**Mup4 Major urinary protein 4, Mus musculus**

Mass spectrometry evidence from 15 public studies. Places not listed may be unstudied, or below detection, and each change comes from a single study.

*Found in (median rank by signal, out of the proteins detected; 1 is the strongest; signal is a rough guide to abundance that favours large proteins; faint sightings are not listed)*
lacrimal gland — rank 2 of 1500 (1 study)
tear fluid — rank 8 of 1300 (2 studies, 5 to 10)
oral lavage — rank 10 of 200 (1 study)
saliva — rank 40 of 2700 (1 study)
urine — rank 64 of 580 (5 studies, 39 to 99)
blood serum — rank 290 of 520 (1 study)
forepaw — rank 700 of 1800 (1 study)
sublingual gland — rank 2200 of 3900 (1 study)
brain — rank 5300 of 9100 (2 studies, 3500 to 7100)
kidney — rank 6000 of 11000 (1 study)

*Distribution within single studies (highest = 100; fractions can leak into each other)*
liver 100, kidney 28, brain 18

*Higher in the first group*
2 weeks of hormone pellet vs before treatment [urine of mice]: 4.7× (n=8)
4 weeks of hormone pellet vs before treatment [urine of mice]: 3.4× (n=8)
8 weeks of hormone pellet vs before treatment [urine of mice]: 6.5× (n=8)

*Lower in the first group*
female vs male, in young mice [tear fluid of C57BL/6 mice]: 12× (n=9)
female vs male, in aged mice [tear fluid of C57BL/6 mice]: 5.6× (n=9)

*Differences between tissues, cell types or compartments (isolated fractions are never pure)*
liver vs brain [Mus musculus]: 5.5× higher (n=2)